# TLR3 – Toll like receptor 3, Sus scrofa [A0A0B8RT27]

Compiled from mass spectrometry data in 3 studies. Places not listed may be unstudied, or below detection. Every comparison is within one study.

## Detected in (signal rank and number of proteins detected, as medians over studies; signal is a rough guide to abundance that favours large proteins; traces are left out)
* anterior pituitary cells  no. 900 of 6400 (1 study)
* heart left ventricle  no. 1000 of 3500 (1 study)
* pancreatic ductal organoids  no. 4200 of 8300 (1 study)